NVIE_003100 (Uncharacterized protein) in Nitrososphaera viennensis [A0A060HCP5]

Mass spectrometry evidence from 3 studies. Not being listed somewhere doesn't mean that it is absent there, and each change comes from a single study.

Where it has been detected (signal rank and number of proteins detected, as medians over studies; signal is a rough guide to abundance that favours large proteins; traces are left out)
cultured cells | no. 330 of 1100 (2 studies, 320 to 340)

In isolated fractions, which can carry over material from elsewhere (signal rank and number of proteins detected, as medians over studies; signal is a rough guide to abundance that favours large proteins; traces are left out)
cultured cells, membranes | no. 26 of 530 (1 study)

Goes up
0 mM vs 0.25 mM inorganic carbon, with pyruvate, in Nitrososphaera viennensis strain EN76 cultures: 2.1-fold (n=5)